**Chlorocebus sabaeus GAA (Glucosidase alpha, acid)**

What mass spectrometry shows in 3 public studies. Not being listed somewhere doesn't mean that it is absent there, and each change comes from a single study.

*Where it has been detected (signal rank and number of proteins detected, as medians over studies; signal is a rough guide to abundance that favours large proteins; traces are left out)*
- Vero E6 cells (Chlorocebus sabaeus with Severe acute respiratory syndrome coronavirus 2): no. 1700 of 4300 (2 studies, 480 to 2800)
- Vero E6 cells: no. 2000 of 4000 (1 study)
- COS-7 cells: no. 2900 of 7900 (1 study)